# Zymomonas mobilis ZMO1109, Tetratricopeptide repeat protein

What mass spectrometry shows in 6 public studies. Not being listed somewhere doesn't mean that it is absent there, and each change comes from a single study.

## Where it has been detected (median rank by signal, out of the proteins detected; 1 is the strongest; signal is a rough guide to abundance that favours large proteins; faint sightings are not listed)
• cultured cells [#82 of 1500 (6 studies, 39 to 180)]

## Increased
• cell pellets of Zymomonas mobilis ZM4 expressing Caulobacter crescentus glycosyl hydrolase GH3; cellobiose-adapted growth vs glucose growth: 1.8-fold (n=3)
• Zymomonas mobilis ZM4 cultures grown anaerobically; 25% hydrolysate vs minimal medium: 1.6-fold (n=3)
• Zymomonas mobilis ZM4 cultures grown anaerobically; 0.3 M ethanol vs untreated minimal medium: 1.6-fold (n=3)
• Zymomonas mobilis ZM4 cultures grown anaerobically; 0.6 M ethanol vs untreated minimal medium: 1.7-fold (n=3)
• Zymomonas mobilis ZM4 cultures grown anaerobically; 0.8 M ethanol vs untreated minimal medium: 1.7-fold (n=3)

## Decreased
• extracellular fraction (culture supernatant) of Zymomonas mobilis ZM4 expressing Caulobacter crescentus glycosyl hydrolase GH3; cellobiose-adapted growth vs glucose growth: 1.6-fold (n=3)
• extracellular fraction (culture supernatant) of Zymomonas mobilis ZM4 expressing Caulobacter crescentus glycosyl hydrolase GH3; sucrose-adapted growth vs glucose growth: 2.1-fold (n=3)